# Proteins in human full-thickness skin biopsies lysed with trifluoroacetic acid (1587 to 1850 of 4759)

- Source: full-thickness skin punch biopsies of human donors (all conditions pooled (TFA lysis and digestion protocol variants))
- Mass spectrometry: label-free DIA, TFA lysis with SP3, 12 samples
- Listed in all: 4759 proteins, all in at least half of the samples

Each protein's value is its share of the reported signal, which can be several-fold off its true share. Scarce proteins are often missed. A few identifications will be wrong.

Rank	Gene name	Name	Abundance (ppm)	Found in
1587	ADIPOQ	Adiponectin	39	12/12
1588	MXRA5	Matrix-remodeling-associated protein 5	38	12/12
1589	PSMB9	Proteasome subunit beta type-9	38	12/12
1590	HMGB3	High mobility group protein B3	38	12/12
1591	DCD	Dermcidin	38	12/12
1592	EPHX2	Bifunctional epoxide hydrolase 2	38	12/12
1593	GYG1	Glycogenin-1	38	12/12
1594	DGKA	Diacylglycerol kinase alpha	38	12/12
1595	HUWE1	E3 ubiquitin-protein ligase HUWE1	38	12/12
1596	HYOU1	Hypoxia up-regulated protein 1	38	12/12
1597	CREG1	Protein CREG1	38	12/12
1598	NDRG2	Protein NDRG2	38	12/12
1599	MECR	Enoyl-[acyl-carrier-protein] reductase, mitochondrial	38	12/12
1600	ODR4	Protein odr-4 homolog	38	12/12
1601	TMX4	Thioredoxin-related transmembrane protein 4	38	12/12
1602	GOT1	Aspartate aminotransferase, cytoplasmic	38	12/12
1603	PCNA	Proliferating cell nuclear antigen	38	12/12
1604	SUMO1	Small ubiquitin-related modifier 1	38	12/12
1605	METAP1	Methionine aminopeptidase 1	38	12/12
1606	ACY1	Aminoacylase-1	38	12/12
1607	QARS1	Glutamine--tRNA ligase	38	12/12
1608	TAOK3	Serine/threonine-protein kinase TAO3	38	12/12
1609	EWSR1	RNA-binding protein EWS	38	12/12
1610	SF3B1	Splicing factor 3B subunit 1	38	12/12
1611	ABCF1	ATP-binding cassette sub-family F member 1	38	12/12
1612	EXOC5	Exocyst complex component 5	38	12/12
1613	MFN2	Mitofusin-2	38	12/12
1614	SPAG9	C-Jun-amino-terminal kinase-interacting protein 4	38	12/12
1615	C7	Complement component C7	38	12/12
1616	STAM2	Signal transducing adapter molecule 2	37	12/12
1617	GAMT	Guanidinoacetate N-methyltransferase	37	12/12
1618	HDAC2	Histone deacetylase 2	37	12/12
1619	FUBP1	Far upstream element-binding protein 1	37	12/12
1620	SLC44A1	Choline transporter-like protein 1	37	12/12
1621	GNAQ	Guanine nucleotide-binding protein G(q) subunit alpha	37	12/12
1622	MAPRE1	Microtubule-associated protein RP/EB family member 1	37	12/12
1623	SRP54	Signal recognition particle subunit SRP54	37	12/12
1624	FLNC	Filamin-C	37	12/12
1625	STK38	Serine/threonine-protein kinase 38	37	12/12
1626	TMX1	Thioredoxin-related transmembrane protein 1	37	12/12
1627	EIF4G1	Eukaryotic translation initiation factor 4 gamma 1	37	12/12
1628	KPLCE	Protein KPLCE	37	12/12
1629	CRYBG1	Beta/gamma crystallin domain-containing protein 1	37	12/12
1630	FERMT2	Fermitin family homolog 2	37	12/12
1631	LAMA4	Laminin subunit alpha-4	37	12/12
1632	PFDN2	Prefoldin subunit 2	37	12/12
1633	HMGA1	High mobility group protein HMG-I/HMG-Y	37	12/12
1634	C11orf68	UPF0696 protein C11orf68	37	12/12
1635	CISD2	CDGSH iron-sulfur domain-containing protein 2	37	12/12
1636	CTSV	Cathepsin L2	37	12/12
1637	DAG1	Dystroglycan 1	37	12/12
1638	SARNP	SAP domain-containing ribonucleoprotein	37	12/12
1639	MMUT	Methylmalonyl-CoA mutase, mitochondrial	37	12/12
1640	CHMP3	Charged multivesicular body protein 3	37	12/12
1641	PAPLN	Papilin	37	12/12
1642	C1QTNF7	Complement C1q tumor necrosis factor-related protein 7	36	12/12
1643	HNMT	Histamine N-methyltransferase	36	12/12
1644	ELOB	Elongin-B	36	12/12
1645	RBBP9	Serine hydrolase RBBP9	36	12/12
1646	NUDT21	Cleavage and polyadenylation specificity factor subunit 5	36	12/12
1647	STAT5A	Signal transducer and activator of transcription 5A	36	12/12
1648	SF3B2	Splicing factor 3B subunit 2	36	12/12
1649	FN3KRP	Ketosamine-3-kinase	36	12/12
1650	SMARCA2	SWI/SNF-related matrix-associated actin-dependent regulator of chromatin subfamily A member 2	36	12/12
1651	VPS52	Vacuolar protein sorting-associated protein 52 homolog	36	12/12
1652	DOCK1	Dedicator of cytokinesis protein 1	36	12/12
1653	NELFCD	Negative elongation factor C/D	36	11/12
1654	TMEM205	Transmembrane protein 205	36	12/12
1655	FAHD1	Oxaloacetate tautomerase FAHD1, mitochondrial	36	12/12
1656	THY1	Thy-1 membrane glycoprotein	36	12/12
1657	UBE2K	Ubiquitin-conjugating enzyme E2 K	36	12/12
1658	COL15A1	Collagen alpha-1(XV) chain	36	12/12
1659	GPC1	Glypican-1	36	12/12
1660	NDUFA4	Cytochrome c oxidase subunit NDUFA4	36	12/12
1661	XPO7	Exportin-7	36	12/12
1662	LSM8	U6 snRNA-associated Sm-like protein LSm8	36	12/12
1663	SRRM2	Serine/arginine repetitive matrix protein 2	36	12/12
1664	ACTR1B	Beta-centractin	36	12/12
1665	C8B	Complement component C8 beta chain	36	12/12
1666	PTGES2	Prostaglandin E synthase 2	36	12/12
1667	ABCE1	ATP-binding cassette sub-family E member 1	36	12/12
1668	ACAD8	Isobutyryl-CoA dehydrogenase, mitochondrial	36	12/12
1669	EPS15	Epidermal growth factor receptor substrate 15	36	12/12
1670	TATDN1	Deoxyribonuclease TATDN1	36	12/12
1671	MAOB	Amine oxidase [flavin-containing] B	36	12/12
1672	LYPLA1	Acyl-protein thioesterase 1	36	12/12
1673	SMC3	Structural maintenance of chromosomes protein 3	36	12/12
1674	TAPBP	Tapasin	36	12/12
1675	COPG1	Coatomer subunit gamma-1	36	12/12
1676	SFRP1	Secreted frizzled-related protein 1	36	12/12
1677	UQCRQ	Cytochrome b-c1 complex subunit 8	35	12/12
1678	CFHR1	Complement factor H-related protein 1	35	12/12
1679	MTDH	Protein LYRIC	35	12/12
1680	EIF4E	Eukaryotic translation initiation factor 4E	35	12/12
1681	TPPP3	Tubulin polymerization-promoting protein family member 3	35	12/12
1682	PPP4C	Serine/threonine-protein phosphatase 4 catalytic subunit	35	12/12
1683	ECHDC3	Enoyl-CoA hydratase domain-containing protein 3, mitochondrial	35	12/12
1684	SPCS3	Signal peptidase complex subunit 3	35	12/12
1685	SEC31A	Protein transport protein Sec31A	35	12/12
1686	EPB41L2	Band 4.1-like protein 2	35	12/12
1687	MAGOH/MAGOHB	Protein mago nashi homolog	35	12/12
1688	CASK	Peripheral plasma membrane protein CASK	35	12/12
1689	CUL1	Cullin-1	35	12/12
1690	SCGB1D2	Secretoglobin family 1D member 2	35	12/12
1691	CASP6	Caspase-6	35	12/12
1692	CTSZ	Cathepsin Z	35	12/12
1693	GAN	Gigaxonin	35	12/12
1694	MCCC2	Methylcrotonoyl-CoA carboxylase beta chain, mitochondrial	35	12/12
1695	PDXK	Pyridoxal kinase	35	12/12
1696	SNRPA1	U2 small nuclear ribonucleoprotein A'	35	12/12
1697	DRG2	Developmentally-regulated GTP-binding protein 2	35	12/12
1698	CTSH	Pro-cathepsin H	35	12/12
1699	PRNP	Major prion protein	35	12/12
1700	MESD	LRP chaperone MESD	35	12/12
1701	YBX1	Y-box-binding protein 1	35	12/12
1702	FKBP1A	Peptidyl-prolyl cis-trans isomerase FKBP1A	35	12/12
1703	LZTFL1	Leucine zipper transcription factor-like protein 1	35	12/12
1704	TBC1D9B	TBC1 domain family member 9B	34	12/12
1705	MRC2	C-type mannose receptor 2	34	12/12
1706	RHOT1	Mitochondrial Rho GTPase 1	34	12/12
1707	SYVN1	E3 ubiquitin-protein ligase synoviolin	34	12/12
1708	DCTN3	Dynactin subunit 3	34	12/12
1709	HIBADH	3-hydroxyisobutyrate dehydrogenase, mitochondrial	34	12/12
1710	DDX19B	ATP-dependent RNA helicase DDX19B	34	12/12
1711	EFHD2	EF-hand domain-containing protein D2	34	12/12
1712	PLPP3	Phospholipid phosphatase 3	34	12/12
1713	AARS1	Alanine--tRNA ligase, cytoplasmic	34	12/12
1714	SYNGR2	Synaptogyrin-2	34	12/12
1715	COPS2	COP9 signalosome complex subunit 2	34	12/12
1716	FAM83H	Protein FAM83H	34	12/12
1717	SNX1	Sorting nexin-1	34	12/12
1718	IGHV3-49	Immunoglobulin heavy variable 3-49	34	12/12
1719	NDUFB10	NADH dehydrogenase [ubiquinone] 1 beta subcomplex subunit 10	34	12/12
1720	ABI1	Abl interactor 1	34	12/12
1721	SULT1A1	Sulfotransferase 1A1	34	12/12
1722	ACTR10	Actin-related protein 10	34	12/12
1723	VWA1	von Willebrand factor A domain-containing protein 1	34	12/12
1724	TOMM40	Mitochondrial import receptor subunit TOM40 homolog	34	12/12
1725	TOMM70	Mitochondrial import receptor subunit TOM70	34	12/12
1726	ENO2	Gamma-enolase	34	12/12
1727	GLRX5	Glutaredoxin-related protein 5, mitochondrial	34	12/12
1728	LSS	Lanosterol synthase	34	12/12
1729	EMD	Emerin	34	12/12
1730	RUVBL1	RuvB-like 1	34	12/12
1731	SEC24C	Protein transport protein Sec24C	34	12/12
1732	CBR3	Carbonyl reductase [NADPH] 3	34	12/12
1733	H1-10	Histone H1.10	34	12/12
1734	SHMT2	Serine hydroxymethyltransferase, mitochondrial	34	12/12
1735	AP1M1	AP-1 complex subunit mu-1	34	12/12
1736	KRT85	Keratin, type II cuticular Hb5	34	10/12
1737	SLK	STE20-like serine/threonine-protein kinase	34	12/12
1738	HDHD2	Haloacid dehalogenase-like hydrolase domain-containing protein 2	34	12/12
1739	TNPO1	Transportin-1	34	12/12
1740	PABPN1	Polyadenylate-binding protein 2	34	12/12
1741	LXN	Latexin	33	12/12
1742	HGS	Hepatocyte growth factor-regulated tyrosine kinase substrate	33	12/12
1743	NSF	Vesicle-fusing ATPase	33	12/12
1744	RCN1	Reticulocalbin-1	33	12/12
1745	PTGFRN	Prostaglandin F2 receptor negative regulator	33	12/12
1746	RPS6KA3	Ribosomal protein S6 kinase alpha-3	33	12/12
1747	HEBP1	Heme-binding protein 1	33	12/12
1748	ETF1	Eukaryotic peptide chain release factor subunit 1	33	12/12
1749	COL4A6	Collagen alpha-6(IV) chain	33	12/12
1750	PIP	Prolactin-inducible protein	33	12/12
1751	COPE	Coatomer subunit epsilon	33	12/12
1752	MALT1	Mucosa-associated lymphoid tissue lymphoma translocation protein 1	33	11/12
1753	STAT1	Signal transducer and activator of transcription 1-alpha/beta	33	12/12
1754	SYNM	Synemin	33	12/12
1755	UFL1	E3 UFM1-protein ligase 1	33	12/12
1756	AK2	Adenylate kinase 2, mitochondrial	33	12/12
1757	LMO7	LIM domain only protein 7	33	12/12
1758	GPX4	Phospholipid hydroperoxide glutathione peroxidase GPX4	33	12/12
1759	TRMT5	tRNA (guanine(37)-N(1))-methyltransferase	33	6/12
1760	IGLV3-25	Immunoglobulin lambda variable 3-25	33	10/12
1761	DUSP3	Dual specificity protein phosphatase 3	33	12/12
1762	HDHD5	Haloacid dehalogenase-like hydrolase domain-containing 5	33	12/12
1763	NEDD4	E3 ubiquitin-protein ligase NEDD4	33	12/12
1764	NCSTN	Nicastrin	33	12/12
1765	PEPD	Xaa-Pro dipeptidase	33	12/12
1766	PDCD10	Programmed cell death protein 10	33	12/12
1767	ARHGAP25	Rho GTPase-activating protein 25	33	12/12
1768	PSMD12	26S proteasome non-ATPase regulatory subunit 12	33	12/12
1769	GARS1	Glycine--tRNA ligase	33	12/12
1770	FYCO1	FYVE and coiled-coil domain-containing protein 1	33	12/12
1771	NCCRP1	F-box only protein 50	33	12/12
1772	DUSP14	Dual specificity protein phosphatase 14	33	12/12
1773	RAD21	Double-strand-break repair protein rad21 homolog	33	12/12
1774	SEC61A1	Protein transport protein Sec61 subunit alpha isoform 1	33	12/12
1775	PARN	Poly(A)-specific ribonuclease PARN	33	9/12
1776	DHRS11	Dehydrogenase/reductase SDR family member 11	33	12/12
1777	TMED2	Transmembrane emp24 domain-containing protein 2	33	12/12
1778	NEK9	Serine/threonine-protein kinase Nek9	33	12/12
1779	WASF2	Actin-binding protein WASF2	33	12/12
1780	LAMTOR1	Ragulator complex protein LAMTOR1	33	12/12
1781	ABCF3	ATP-binding cassette sub-family F member 3	33	12/12
1782	HTRA1	Serine protease HTRA1	33	12/12
1783	HCFC1	Host cell factor 1	33	12/12
1784	LRRC59	Leucine-rich repeat-containing protein 59	32	12/12
1785	SLC25A20	Mitochondrial carnitine/acylcarnitine carrier protein	32	12/12
1786	ATL2	Atlastin-2	32	12/12
1787	OXCT1	Succinyl-CoA:3-ketoacid coenzyme A transferase 1, mitochondrial	32	12/12
1788	STAU1	Double-stranded RNA-binding protein Staufen homolog 1	32	6/12
1789	THRAP3	Thyroid hormone receptor-associated protein 3	32	12/12
1790	ATP6AP1	V-type proton ATPase subunit S1	32	12/12
1791	SIRPA	Tyrosine-protein phosphatase non-receptor type substrate 1	32	12/12
1792	CACYBP	Calcyclin-binding protein	32	12/12
1793	FDFT1	Squalene synthase	32	12/12
1794	P4HA1	Prolyl 4-hydroxylase subunit alpha-1	32	12/12
1795	LGALSL	Galectin-related protein	32	12/12
1796	RPA2	Replication protein A 32 kDa subunit	32	12/12
1797	SDHC	Succinate dehydrogenase cytochrome b560 subunit, mitochondrial	32	12/12
1798	LDHAL6B	L-lactate dehydrogenase A-like 6B	32	6/12
1799	S100A14	Protein S100-A14	32	12/12
1800	CD1A	T-cell surface glycoprotein CD1a	32	9/12
1801	UNC45A	Protein unc-45 homolog A	32	12/12
1802	SARG	Specifically androgen-regulated gene protein	32	9/12
1803	C1orf198	Uncharacterized protein C1orf198	32	11/12
1804	GNAO1	Guanine nucleotide-binding protein G(o) subunit alpha	32	12/12
1805	SERPINB9	Serpin B9	32	12/12
1806	RAB3D	Ras-related protein Rab-3D	32	12/12
1807	MTAP	S-methyl-5'-thioadenosine phosphorylase	32	12/12
1808	IGHV2-26	Immunoglobulin heavy variable 2-26	32	12/12
1809	VTA1	Vacuolar protein sorting-associated protein VTA1 homolog	32	12/12
1810	GHITM	Growth hormone-inducible transmembrane protein	32	12/12
1811	APOL1	Apolipoprotein L1	32	12/12
1812	PDLIM5	PDZ and LIM domain protein 5	32	12/12
1813	COL28A1	Collagen alpha-1(XXVIII) chain	32	12/12
1814	YARS1	Tyrosine--tRNA ligase, cytoplasmic	31	12/12
1815	DIABLO	Diablo IAP-binding mitochondrial protein	31	12/12
1816	SNU13	NHP2-like protein 1	31	12/12
1817	DHRS7	Dehydrogenase/reductase SDR family member 7	31	12/12
1818	ASL	Argininosuccinate lyase	31	12/12
1819	EIF2S2	Eukaryotic translation initiation factor 2 subunit 2	31	12/12
1820	PCYT1A	Choline-phosphate cytidylyltransferase A	31	12/12
1821	GSTZ1	Maleylacetoacetate isomerase	31	12/12
1822	AASS	Alpha-aminoadipic semialdehyde synthase, mitochondrial	31	12/12
1823	PPM1A	Protein phosphatase 1A	31	12/12
1824	NUP88	Nuclear pore complex protein Nup88	31	12/12
1825	FKBP8	Peptidyl-prolyl cis-trans isomerase FKBP8	31	12/12
1826	LAMC2	Laminin subunit gamma-2	31	12/12
1827	GSPT2	Eukaryotic peptide chain release factor GTP-binding subunit ERF3B	31	12/12
1828	KLK7	Kallikrein-7	31	12/12
1829	RPS15	Small ribosomal subunit protein uS19	31	12/12
1830	GBP2	Guanylate-binding protein 2	31	12/12
1831	RRBP1	Ribosome-binding protein 1	31	12/12
1832	HBG2	Hemoglobin subunit gamma-2	31	10/12
1833	COPZ1	Coatomer subunit zeta-1	31	12/12
1834	ARL6IP1	ADP-ribosylation factor-like protein 6-interacting protein 1	31	12/12
1835	HSD17B11	Estradiol 17-beta-dehydrogenase 11	31	12/12
1836	ISOC2	Isochorismatase domain-containing protein 2	31	12/12
1837	IMPA1	Inositol monophosphatase 1	31	12/12
1838	PIN1	Peptidyl-prolyl cis-trans isomerase NIMA-interacting 1	31	12/12
1839	ROCK2	Rho-associated protein kinase 2	31	12/12
1840	STRAP	Serine-threonine kinase receptor-associated protein	31	12/12
1841	EHD1	EH domain-containing protein 1	31	12/12
1842	AIFM1	Apoptosis-inducing factor 1, mitochondrial	31	12/12
1843	DDX21	Nucleolar RNA helicase 2	31	12/12
1844	BPHL	Serine hydrolase BPHL	31	12/12
1845	PPP2R5C	Serine/threonine-protein phosphatase 2A 56 kDa regulatory subunit gamma isoform	31	12/12
1846	CPSF1	Cleavage and polyadenylation specificity factor subunit 1	31	12/12
1847	CNOT1	CCR4-NOT transcription complex subunit 1	31	12/12
1848	RMDN1	Regulator of microtubule dynamics protein 1	31	12/12
1849	ARPC5L	Actin-related protein 2/3 complex subunit 5-like protein	30	12/12
1850	LRRC47	Leucine-rich repeat-containing protein 47	30	12/12